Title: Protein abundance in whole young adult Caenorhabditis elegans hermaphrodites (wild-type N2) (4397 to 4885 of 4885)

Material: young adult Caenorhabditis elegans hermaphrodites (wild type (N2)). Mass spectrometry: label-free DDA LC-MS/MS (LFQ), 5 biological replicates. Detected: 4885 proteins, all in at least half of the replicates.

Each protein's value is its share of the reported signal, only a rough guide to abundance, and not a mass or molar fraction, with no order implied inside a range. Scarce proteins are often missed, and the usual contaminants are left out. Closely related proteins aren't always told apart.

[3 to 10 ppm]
gene_name,name
aars-1,"Alanine--tRNA ligase, mitochondrial"
acdh-2,Acyl CoA DeHydrogenase
acy-1,Adenylyl CYclase
apd-3,AP-3 complex subunit delta
ari-2,Potential E3 ubiquitin-protein ligase ariadne-2
B0511.7,FHA domain-containing protein
C01B10.6,EGF-like domain-containing protein
C15B12.1,Putative sarcosine oxidase
C26E6.12,OBG-type G domain-containing protein
C27B7.2,Phospholipid scramblase
C28C12.12,DUF4806 domain-containing protein
C30H6.9,"Altered inheritance of mitochondria protein 36, mitochondrial"
C35D10.5,Ubiquinol-cytochrome c chaperone domain-containing protein
C45G9.2,Uncharacterized tRNA-dihydrouridine synthase-like protein C45G9.2
C50B6.9,Serine aminopeptidase S33 domain-containing protein
C53D6.4,Thioredoxin domain-containing protein
C55A6.7,"DeHydrogenases, Short chain"
calu-2,CALUmenin (Calcium-binding protein) homolog
ced-12,Cell death abnormality protein 12
CELE_D1007.8,"Nucleic acid-binding, OB-fold protein"
CELE_F01D5.6,TPM domain-containing protein
CELE_F01G10.10,BPI2 domain-containing protein
CELE_F08B6.1,BPH_3 domain-containing protein
CELE_F31C3.2,PAP-associated domain-containing protein
CELE_F42A10.7,MD-2-related lipid-recognition domain-containing protein
CELE_F53B3.5,Conserved plasma membrane protein
CELE_H20E11.2,CUB_2 domain-containing protein
CELE_H35B03.1,START domain-containing protein
CELE_K08C7.6,GLPGLI family protein
CELE_M04F3.4,EF-hand domain-containing protein
CELE_R01H10.7,Inositol polyphosphate-4-phosphatase
CELE_R03G8.6,Aminopeptidase (EC 3.4.11.-)
CELE_R03H10.7,REPA_OB_2 domain-containing protein
CELE_T16G12.6,Xpo1 domain-containing protein
CELE_T25G12.6,VWFA domain-containing protein
CELE_W09C3.7,Secreted protein
CELE_W09C5.7,SAC domain-containing protein
CELE_Y32B12B.2,F-box domain-containing protein
CELE_Y39A3CL.1,Minor tail protein
CELE_Y43F8C.5,SCP domain-containing protein
CELE_Y57A10A.31,RING-type domain-containing protein
CELE_Y58A7A.3,IBR domain-containing protein
CELE_Y59C2A.2,Membralin
CELE_Y62E10A.24,Ribonuclease P protein subunit p20 (RNaseP protein p20) (EC 3.1.26.5)
CELE_Y62H9A.5,Conserved secreted protein
CELE_Y65B4A.2,Pept_C1 domain-containing protein
CELE_Y87G2A.2,Acyl-coenzyme A thioesterase 8
CELE_ZC247.2,DUF4704 domain-containing protein
CELE_ZK185.3,Glycine N-acyltransferase-like protein
cisd-3.1,CDGSH Iron Sulfur Domain protein homolog
col-104,Col_cuticle_N domain-containing protein
col-124,Col_cuticle_N domain-containing protein
col-20,Col_cuticle_N domain-containing protein
cox-17,Cytochrome OXidase assembly protein
cpt-5,Carn_acyltransf domain-containing protein
cyn-4,Peptidyl-prolyl cis-trans isomerase 4
daao-1,D-amino-acid oxidase
daf-15,DAF-15 (Raptor_N domain-containing protein)
dhs-29,"DeHydrogenases, Short chain"
dnj-8,J domain-containing protein
dpf-7,Dipeptidyl Peptidase Four (IV) family
edc-3,DFDF domain-containing protein
ensh-1,Fibrinogen C-terminal domain-containing protein
F36G3.1,Uncharacterized protein F36G3.1
fath-1,Fatty acid 2-hydroxylase (EC 1.-.-.-)
fbxa-114,F-box domain-containing protein
gst-21,Glutathione S-Transferase
gst-29,Glutathione S-Transferase
hda-3,Histone deacetylase (EC 3.5.1.98)
hex-5,Glyco_hydro_20 domain-containing protein
icln-1,ICLN (ICLn) ion channel homolog (ICln1)
inx-5,Innexin-5
lex-1,Tat-binding homolog 7
lnp-1,Endoplasmic reticulum junction formation protein lunapark-1
lron-3,LRRCT domain-containing protein
mdt-17,Mediator of RNA polymerase II transcription subunit 17
mdt-28,Coiled-coil domain-containing protein mdt-28
mlst-8,WD_REPEATS_REGION domain-containing protein
moc-3,Adenylyltransferase and sulfurtransferase MOCS3
nmad-1,DNA N6-methyl adenine demethylase
ntl-2,NOT2_3_5 domain-containing protein
orc-5,ORC (Origin Recognition Complex) subunit
paf-2,Platelet-activating factor acetylhydrolase homolog 2
pde-12,Endo/exonuclease/phosphatase domain-containing protein
pdk-1,3-phosphoinositide-dependent protein kinase 1
perm-2,PERMeable eggshell
pir-1,RNA/RNP complex-1-interacting phosphatase homolog
praf-3,PRA1 family protein
prp-38,Yeast PRP (Splicing factor) related
puf-11,PUM-HD domain-containing protein
pxmp-4,PeroXisomal Membrane Protein homolog
Q9BIA3,
rad-51,DNA repair protein RAD51 homolog
rheb-1,GTP-binding protein Rheb homolog 1
rtcb-1,RNA-splicing ligase RtcB homolog
sld-5,DNA replication complex GINS protein SLD5
sluh-7,Pre-mRNA-splicing factor SLU7
sop-3,Mediator of RNA polymerase II transcription subunit 1.1
spt-4,Transcription elongation factor SPT4
ssna-1,Sjogren's Syndrome Nuclear Autoantigen
sup-12,RRM domain-containing protein
syp-4,Synaptonemal complex protein 4
tag-123,Transmembrane 9 superfamily member
tbc-3,Rab-GAP TBC domain-containing protein
tbcc-1,C-CAP/cofactor C-like domain-containing protein
tbcd-1,Tubulin-specific chaperone D
tin-9.2,Mitochondrial import inner membrane translocase subunit Tim10B
tmd-2,TropoMoDulin
toh-1,Zinc metalloproteinase nas-26
trpa-1,Transient receptor potential cation channel subfamily A member 1 homolog
trpp-5,Trafficking protein particle complex subunit 5
vps-41,Vacuolar protein sorting-associated protein 41 homolog
wrm-1,Armadillo repeat-containing protein wrm-1
xpd-1,Helicase ATP-binding domain-containing protein
Y18D10A.3,NAD(P)H-hydrate epimerase
yif-1,YIP1-Interacting Factor homolog

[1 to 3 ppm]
gene_name,name
acp-2,ACid Phosphatase family
acs-10,Fatty Acid CoA Synthetase family
acs-20,Fatty Acid CoA Synthetase family
acs-7,Acyl-CoA synthetase 7
adbp-1,Adr-2-binding protein 1
aha-1,Aryl hydrocarbon receptor nuclear translocator homolog
aho-3,Alpha/beta hydrolase domain-containing protein aho-3
algn-13,Glyco_tran_28_C domain-containing protein
alkb-7,2OG-FeII_Oxy_2 domain-containing protein
anmt-2,Amine N-MethylTransferase
aps-3,Clat_adaptor_s domain-containing protein
arf-1.1,ADP-ribosylation factor 1-like 1
ark-1,Ack-related non-receptor tyrosine kinase
arl-5,ADP-ribosylation factor-like protein 5
arrd-7,Arrestin_C domain-containing protein
ascc-1,KH domain-containing protein
attf-4,AT hook-containing protein attf-4
avr-14,Ig-like domain-containing protein
B0205.8,TFG domain-containing protein
B0261.8,Uncharacterized protein
B0280.2,Uncharacterized protein B0280.2
B0303.11,Solute carrier family 12 protein B0303.11
B0334.4,PRELI/MSF1 domain-containing protein
bath-40,BTB and MATH domain-containing protein 40
bec-1,Beclin homolog
bli-6,Col_cuticle_N domain-containing protein
btb-14,BTB/POZ domain-containing protein Y57A10B.3
btf-1,BTAF (TBP-associated factor) homolog
C01B4.6,Aldose 1-epimerase (EC 5.1.3.3) (Galactose mutarotase)
C02C2.6,TIP41-like protein
C03H12.1,Thioredoxin domain-containing protein
C04E12.4,PAW domain-containing protein
C05D11.8,FHIP family protein C05D11.8
C05D12.3,EGF-like domain-containing protein
C06G1.1,BPI2 domain-containing protein
C08A9.10,DUF19 domain-containing protein
C09D4.3,Protein kinase domain-containing protein
C14C6.5,ShKT domain-containing protein
C18D11.3,Fcf2 domain-containing protein
C23H3.5,DUF4477 domain-containing protein
C24A3.4,Alpha-methylacyl-CoA racemase
C27H5.2,TDP43_N domain-containing protein
C27H6.9,Mitochondrial genome maintenance exonuclease 1 (EC 3.1.-.-)
C30G4.4,TSC22 domain family protein 1
C32D5.10,Uncharacterized RING finger protein C32D5.10
C33F10.12,"Phosphate carrier protein, mitochondrial"
C36H8.1,Major sperm protein
C47D12.2,Dymeclin
C47E8.4,Protein FAM50 homolog
C49A9.2,Telo_bind domain-containing protein
C49A9.5,Uncharacterized protein
C49C3.9,CUB_2 domain-containing protein
C50F4.12,"Transcription termination factor 3, mitochondrial"
C52B11.5,NF-kappa-B inhibitor-interacting Ras-like protein 1
C54G4.3,Methyl-accepting chemotaxis protein
C54G4.9,RAP domain-containing protein
C56C10.7,Probable trafficking protein particle complex subunit 13 homolog
cah-6,Alpha-carbonic anhydrase domain-containing protein
capg-1,Condensin complex subunit capg-1
catp-3,Cation_ATPase_N domain-containing protein
catp-4,Sodium/potassium-transporting ATPase subunit alpha
cdl-1,Histone RNA hairpin-binding protein
cdr-1,CaDmium Responsive (Cadmium-inducible lysosomal protein CDR-1)
cdr-7,CaDmium Responsive
cec-4,Chromo domain-containing protein cec-4
cec-7,C.Elegans Chromodomain protein
ceh-100,C. Elegans Homeobox
CELE_F07G6.10,Saposin B-type domain-containing protein
CELE_F08F3.4,Epimerase domain-containing protein
CELE_F08F8.9,Uncharacterized protein
CELE_F09E5.11,Transmembrane protein 199
CELE_F10D2.10,Hydrolase_4 domain-containing protein
CELE_F10G8.9,PKS_KS domain-containing protein
CELE_F11E6.9,TransThyretin-Related family domain
CELE_F13C5.2,Bromo domain-containing protein
CELE_F13D2.1,A2M domain-containing protein
CELE_F18A11.5,BTB domain-containing protein
CELE_F19C6.4,Peptidase_M13_N domain-containing protein
CELE_F19H8.2,ShKT domain-containing protein
CELE_F20B10.3,CC domain-containing protein
CELE_F20D6.5,CHK domain-containing protein
CELE_F22E12.1,BPTI/Kunitz inhibitor domain-containing protein
CELE_F22E5.1,Uncharacterized protein
CELE_F25B4.7,ADP/ATP translocase
CELE_F26F12.3,IBR domain-containing protein
CELE_F26F4.9,Glutaredoxin domain-containing protein
CELE_F28C1.1,DRY_EERY domain-containing protein
CELE_F29B9.1,Protein-lysine N-methyltransferase CELE_F29B9.1 (EC 2.1.1.-)
CELE_F33G12.3,DUF1308 domain-containing protein
CELE_F33G12.7,Uncharacterized protein
CELE_F33H1.4,C2H2-type domain-containing protein
CELE_F35G2.1,Sulfhydryl oxidase (EC 1.8.3.2)
CELE_F35H10.6,Spindle and kinetochore-associated protein 2
CELE_F36A2.3,Malate dehydrogenase
CELE_F36A4.4,TransThyretin-Related family domain
CELE_F41E6.11,"Intrinsically Disordered Protein, class C"
CELE_F46B6.4,Hflx-type G domain-containing protein
CELE_F48E3.4,Peptidase S1 domain-containing protein
CELE_F48E8.4,PRKCSH domain-containing protein
CELE_F53C11.4,SH2 domain-containing protein
CELE_F56G4.6,Rod_C domain-containing protein
CELE_F59E11.5,DUF19 domain-containing protein
CELE_H14N18.4,Gamma-glutamyltranspeptidase 1
CELE_H20J04.1,WSN domain-containing protein
CELE_H41C03.1,CRAL-TRIO domain-containing protein
CELE_JC8.7,"Zinc finger, CCHC-type"
CELE_K04A8.1,Methyltransf_11 domain-containing protein
CELE_K05C4.7,Armadillo repeat-containing protein 1
CELE_K05F1.9,Major sperm protein
CELE_K06A9.1,VWFA domain-containing protein
CELE_K08B12.3,Haloacid dehalogenase-like hydrolase domain-containing protein 2
CELE_K08C7.7,F-box domain-containing protein
CELE_K11E4.2,SH2 domain-containing protein
CELE_K11G12.6,Lipase maturation factor
CELE_K11H12.4,CUB_2 domain-containing protein
CELE_M03C11.6,BBS2_C domain-containing protein
CELE_R03A10.5,CRAL-TRIO domain-containing protein
CELE_R08D7.4,Complex 1 LYR protein domain-containing protein
CELE_R105.1,Secreted protein
CELE_R12C12.9,Lysosomal cobalamin transporter
CELE_R186.1,Transport and Golgi organization protein 2 homolog
CELE_T01C8.2,PHB domain-containing protein
CELE_T01G1.4,Alkyl transferase (EC 2.5.1.-)
CELE_T05E12.6,CUB_2 domain-containing protein
CELE_T05E7.1,BAAT_C domain-containing protein
CELE_T05E7.3,WASH complex subunit strumpellin
CELE_T05F1.4,NAM-associated domain-containing protein
CELE_T06D8.9,Store-operated calcium entry-associated regulatory factor
CELE_T08B6.9,Secreted protein
CELE_T10B11.5,DUF1273 family protein
CELE_T10B5.4,N-acetyltransferase domain-containing protein
CELE_T10B5.7,Lipase_3 domain-containing protein
CELE_T11G6.5,SET domain-containing protein
CELE_T15B7.1,Fibrinogen C-terminal domain-containing protein
CELE_T16A9.5,Membrane transporter protein
CELE_T22B7.7,HotDog ACOT-type domain-containing protein
CELE_T23G11.1,Transmembrane protein
CELE_W04B5.5,Protein kinase domain-containing protein
CELE_W06A7.2,Uncharacterized protein
CELE_Y105E8A.20,tRNA-synt_1g domain-containing protein
CELE_Y34B4A.5,DUF19 domain-containing protein
CELE_Y37D8A.3,Abnormal cell migration protein 18-like fibronectin type I domain-containing protein
CELE_Y38F1A.1,Exocyst complex component Sec10
CELE_Y41D4A.6,"Glutamyl-tRNA(Gln) amidotransferase subunit A, mitochondrial (Glu-AdT subunit A) (EC 6.3.5.7)"
CELE_Y46G5A.29,Uncharacterized protein
CELE_Y48G1C.10,Myotubularin phosphatase domain-containing protein
CELE_Y50D7A.3,Protein kinase domain-containing protein
CELE_Y51F10.11,Uncharacterized protein
CELE_Y51F10.7,MD-2-related lipid-recognition domain-containing protein
CELE_Y51H7C.7,Nuclear nucleic acid-binding protein C1D
CELE_Y52B11A.3,Cytochrome-b5 reductase
CELE_Y53F4B.11,Uncharacterized protein
CELE_Y54F10AR.2,Mitochondrial genome maintenance exonuclease 1
CELE_Y55F3AM.11,Methyltranfer_dom domain-containing protein
CELE_Y57G11C.31,Nucleotide-diphospho-sugar transferase domain-containing protein
CELE_Y57G11C.33,Erf4 domain-containing protein
CELE_Y60A3A.8,FTH domain-containing protein
CELE_Y65B4A.9,Protein kinase domain-containing protein
CELE_Y69A2AR.19,Protein-tyrosine-phosphatase
CELE_Y69A2AR.21,Coiled-coil domain-containing protein 12
CELE_Y70G10A.3,Solute carrier organic anion transporter family member
CELE_Y71H2B.2,RNA_GG_bind domain-containing protein
CELE_Y75B8A.14,GPN-loop GTPase 3
CELE_ZK1248.5,DUF1248 domain-containing protein
CELE_ZK849.1,PDZ domain-containing protein
CELE_ZK896.5,CUB_2 domain-containing protein
cest-35.1,Carboxylic ester hydrolase (EC 3.1.1.-)
cest-9.2,Carboxylic ester hydrolase (EC 3.1.1.-)
cha-1,Choline O-acetyltransferase
clh-5,Chloride channel protein
cnk-1,Connector enhancer of kinase suppressor of ras
cnt-1,Arf-GAP with ANK repeat and PH domain-containing protein cnt-1
col-49,Cuticle collagen 49
col-8,Cuticle collagen 8
ctl-3,Catalase (EC 1.11.1.6)
cyn-10,Peptidyl-prolyl cis-trans isomerase 10
cyp-13A4,Putative cytochrome P450 CYP13A4
cyp-33c3,CYtochrome P450 family
cyp-44A1,Probable cytochrome P450 CYP44
daf-1,Cell surface receptor daf-1
dhs-15,"DeHydrogenases, Short chain"
dip-2,DMAP-interaction domain-containing protein
dnc-6,Dynactin subunit 6
dpl-1,Transcription factor dpl-1
dpy-1,DumPY: shorter than wild-type
dpy-8,Col_cuticle_N domain-containing protein
eipr-1,EARP-interacting protein 1
ekl-4,DNA methyltransferase 1-associated protein 1
ent-1,Equilibrative Nucleoside Transporter (Equilibrative nucleoside transporter 1)
ergo-1,Piwi-like protein ergo-1
ethe-1,Lactamase_B domain-containing protein
exo-3,DNA-(apurinic or apyrimidinic site) lyase (EC 4.2.99.18)
F17E5.2,Probable calcium-binding mitochondrial carrier F17E5.2
F44E2.6,Probable methionine-R-sulfoxide reductase B
F45G2.10,MIP18 family protein F45G2.10
F54C8.1,Probable 3-hydroxyacyl-CoA dehydrogenase F54C8.1
F54F2.7,Uncharacterized protein F54F2.7
fbxc-52,F-box C protein
fcho-1,FCH domain Only (FCH stands for Fes/CIP4 homology domain)
fhod-1,Formactin (Formin HOmology Domain)
fre-1,NADPH-dependent diflavin oxidoreductase 1 (EC 1.18.1.-) (NADPH-dependent FMN and FAD-containing oxidoreductase)
fut-6,"Alpha-(1,3)-fucosyltransferase fut-6"
garr-1,Probable H/ACA ribonucleoprotein complex subunit 1-like protein
gfl-1,YEATS domain-containing protein
gfrp-1,GTP cyclohydrolase I Feedback Regulatory Protein homolog
gip-1,Gamma-tubulin complex component
glh-2,ATP-dependent RNA helicase glh-2
glo-4,X-linked retinitis pigmentosa GTPase regulator homolog
gly-13,"Putative alpha-1,3-mannosyl-glycoprotein 2-beta-N-acetylglucosaminyltransferase"
gpcp-2,Putative glycerophosphocholine phosphodiesterase GPCPD1 homolog 2
grd-2,GRounDhog (Hedgehog-like family)
grk-2,G protein-coupled receptor kinase 2
grsp-2,Glycine Rich Secreted Protein
gst-16,Glutathione S-Transferase
gst-33,Glutathione S-Transferase
H14A12.3,Protein rogdi homolog
H2KZR4,
hpl-2,Chromobox protein homolog hpl-2
hpo-13,Non-lysosomal glucosylceramidase (NLGase) (EC 3.2.1.45)
ints-1,INTegrator complex Subunit homolog
inx-8,Innexin-8
ipla-6,PNPLA domain-containing protein
ipla-7,PNPLA domain-containing protein
K11H12.1,Putative bolA-like protein K11H12.1
kbp-3,Kinetochore-binding protein 3
klp-19,Kinesin-like protein klp-19
klp-4,Kinesin motor domain-containing protein
let-23,Receptor tyrosine-protein kinase let-23
let-49,Mediator of RNA polymerase II transcription subunit 7
lgc-32,Neur_chan_LBD domain-containing protein
lgg-2,Protein lgg-2
lin-10,Protein lin-10
lin-45,Raf homolog serine/threonine-protein kinase
lipl-3,Lipase lipl-3
lips-17,LIPaSe related
lips-3,LIPaSe related
lips-5,LIPaSe related
lips-6,LIPaSe related
lmtr-5,"Late endosomal/lysosomal adaptor, Mapk (MAPK) and mToR (MTOR) activator homolog"
mab-7,Protein male abnormal 7
magu-3,Guanylate kinase-like domain-containing protein
malt-1,MALT1 paracaspase homolog (Paracaspase)
mat-1,Cell division cycle protein 27 homolog
mdt-22,Mediator of RNA polymerase II transcription subunit 22
memb-1,Golgi SNAP receptor complex member 2 homolog memb-1
metl-9,MEthylTransferase Like
mig-23,Nucleoside-diphosphatase mig-23
mlck-1,Protein kinase domain-containing protein
mrps-10,Small ribosomal subunit protein uS10m
mrps-24,Small ribosomal subunit protein uS3m
mtm-9,Myotubularin-related protein 9
ncs-3,Neuronal Calcium Sensor family
nhr-119,Nuclear Hormone Receptor family
ocrl-1,Rho-GAP domain-containing protein
osm-11,Notch ligand osm-11
pde-2,"Probable 3',5'-cyclic phosphodiesterase pde-2"
pgs-1,CDP-diacylglycerol--glycerol-3-phosphate 3-phosphatidyltransferase (EC 2.7.8.5)
phf-10,PHD-type domain-containing protein
phm-2,Pharyngeal muscle protein 2
pho-8,Intestinal acid PHOsphatase
pifk-1,PhosphoInositide Four Kinase (PI-4 Kinase)
pmk-3,Mitogen-activated protein kinase pmk-3
pmp-3,Peroxisomal Membrane Protein related
pqn-24,Prion-like-(Q/N-rich)-domain-bearing protein
prmt-6,Methyltransf_25 domain-containing protein
prx-13,Peroxisomal membrane protein PEX13
psf-2,Probable DNA replication complex GINS protein PSF2
ptc-1,Protein patched homolog 1
ptr-21,SSD domain-containing protein
ptr-6,SSD domain-containing protein
puf-8,PUM-HD domain-containing protein
Q7YZG6,
R11F4.1,Probable glycerol kinase
rab-21,RAB family
rbg-1,Rab3 GTPase-activating protein catalytic subunit
rbm-17,RNA Binding Motif protein homolog
rmd-3,Regulator of Microtubule Dynamics
rol-1,Col_cuticle_N domain-containing protein
romo-1,(Reactive Oxygen species MOdulator) homolog
rsd-2,RSD-2 domain-containing protein
sap-49,Splicing factor 3B subunit 4
sdhd-1,"Putative succinate dehydrogenase [ubiquinone] cytochrome b small subunit, mitochondrial"
set-26,Histone-lysine N-methyltransferase set-26
sig-7,Peptidyl-prolyl cis-trans isomerase sig-7
skpo-1,Peroxidase skpo-1
skr-4,SKp1 Related (Ubiquitin ligase complex component)
slc-25a46,SLC (SoLute Carrier) homolog
slo-1,Calcium-activated potassium channel slo-1
slrp-1,RRM domain-containing protein
smg-9,Nonsense-mediated mRNA decay factor SMG9
sna-2,Small Nuclear RNA (snRNA) Associated protein
snt-4,SyNapTotagmin
snu-23,Putative zinc finger matrin-type protein snu-23
sph-1,MARVEL domain-containing protein
sphk-1,Sphingosine kinase 1
spp-15,Saposin B-type domain-containing protein
sqst-5,Protein ver-2 (Vascular endothelial growth factor receptor related 2)
srp-2,SERPIN domain-containing protein
stau-1,STAUfen (DsRNA binding protein) homolog
strd-1,STE20-related kinase adapter protein strd-1
svh-2,Tyrosine-protein kinase receptor svh-2
swd-2.2,WD_REPEATS_REGION domain-containing protein
syp-2,Biogenesis of lysosome-related organelles complex 1 subunit 1
T01G9.2,PHAF1 protein T01G9.2
T19C3.5,Uncharacterized protein T19C3.5
taf-10,Transcription initiation factor TFIID subunit 10
tag-153,NOT2_3_5 domain-containing protein
tag-229,YccV-like domain-containing protein
tag-325,WW domain-containing protein tag-325
tag-340,START domain-containing protein
tbc-13,Rab-GAP TBC domain-containing protein
tdpt-1,5'-tyrosyl-DNA phosphodiesterase
tfbm-1,"Dimethyladenosine transferase 1, mitochondrial"
thoc-3,WD_REPEATS_REGION domain-containing protein
tli-1,ToLlIp homolog
tofu-1,Schlafen-like protein 1
tofu-7,Twenty One u-rna (21U-RNA) biogenesis Fouled Up
trcs-2,TRansport of membrane to Cell Surface
tre-4,Trehalase (EC 3.2.1.28) (Alpha-trehalose glucohydrolase)
ttr-27,TransThyretin-Related family domain
ttr-7,TransThyretin-Related family domain
ttr-9,TransThyretin-Related family domain
tut-1,Cytoplasmic tRNA 2-thiolation protein 1
ugt-20,UDP-GlucuronosylTransferase
ugt-57,UDPGT domain-containing protein
ugt-7,UDP-GlucuronosylTransferase
unc-119,Protein unc-119
unc-34,UNC-34 (WH1 domain-containing protein)
vps-39,Vacuolar protein sorting-associated protein 39 homolog
vps-51,Vacuolar protein sorting-associated protein 51 homolog
vps-8,Vps8 domain-containing protein
wht-1,ABC transporter ATP-binding protein/permease wht-1
wht-2,ABC transporter domain-containing protein
wrt-4,Warthog protein 4
xpb-1,XPB (Xeroderma Pigmentosum complementation group B) related
Y39A1A.21,ATP synthase subunit C lysine N-methyltransferase
Y57A10A.29,"Succinate dehydrogenase assembly factor 2, mitochondrial"
zen-4,Kinesin-like protein
ZK856.11,Probable RNA-binding protein EIF1AD

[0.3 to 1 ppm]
gene,protein_name
arl-3,ADP-ribosylation factor-like protein 3
C06A6.2,MADF domain-containing protein
C14A4.9,C6 domain-containing protein
C25F6.7,BRICHOS domain-containing protein
cbp-2,CBP/p300 homolog
CELE_D1086.6,DUF19 domain-containing protein
CELE_F13B12.6,SH2 domain-containing protein
CELE_F18A11.2,CRAL-TRIO domain-containing protein
CELE_F43B10.1,EF-hand domain-containing protein
CELE_F58D2.2,VWFD domain-containing protein
CELE_T23B12.8,Cys_knot domain-containing protein (Glycoprotein hormone beta 5)
CELE_T28H11.7,BAR domain-containing protein
CELE_W02D3.12,"Succinate dehydrogenase assembly factor 4, mitochondrial"
CELE_W03F11.4,Protein-tyrosine-phosphatase
CELE_Y57G11B.5,DUF19 domain-containing protein
cls-3,Protein CLASP-3
cyp-42a1,CYtochrome P450 family
dhfr-1,Putative dihydrofolate reductase
ears-2,tRNA-synt_1c domain-containing protein
exoc-8,Exo84_C domain-containing protein
fkb-7,Peptidylprolyl isomerase (EC 5.2.1.8)
gba-2,Putative glucosylceramidase 2
hda-6,Histone deacetylase 6
hsp-16.48,Heat shock protein Hsp-16.48/Hsp-16.49
mage-1,Melanoma-Associated-antiGEn homolog
mel-11,ANK_REP_REGION domain-containing protein
pir-2,Probable tyrosine-protein phosphatase pir-2
Q86S73,
R07B1.3,Uncharacterized protein R07B1.3
srp-3,SERPIN domain-containing protein (Serine or cysteine protease inhibitor)
sup-35,SUPpressor
tag-164,Major sperm protein
tat-2,Phospholipid-transporting ATPase (EC 7.6.2.1)
wbp-11,WW domain-binding protein wbp-11